Title: SPCS1 Signal peptidase complex subunit 1 in Bos taurus [Q3T134]

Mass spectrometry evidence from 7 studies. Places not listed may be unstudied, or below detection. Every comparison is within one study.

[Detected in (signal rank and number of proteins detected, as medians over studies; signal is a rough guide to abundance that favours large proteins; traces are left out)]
sperm; #810 of 2500 (1 study)
cumulus cells; #960 of 2100 (1 study)
anterior pituitary; #1700 of 3800 (1 study)
granulosa cells; #1900 of 4100 (1 study)
testis; #2100 of 4400 (1 study)
rumen epithelium; #2100 of 3000 (1 study)
kidney; #3300 of 5200 (1 study)